**hemQ coproheme decarboxylase HemQ in Haloferax volcanii**

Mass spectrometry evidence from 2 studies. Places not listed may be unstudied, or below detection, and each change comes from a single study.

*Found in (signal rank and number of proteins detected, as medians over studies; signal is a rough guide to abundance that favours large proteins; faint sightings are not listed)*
- cultured cells: #100 of 2200 (1 study)

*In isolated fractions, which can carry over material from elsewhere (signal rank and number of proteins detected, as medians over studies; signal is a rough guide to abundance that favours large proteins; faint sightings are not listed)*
- cultured cells, membranes: #240 of 2200 (1 study)
- cultured cells, soluble fraction: #290 of 2200 (1 study)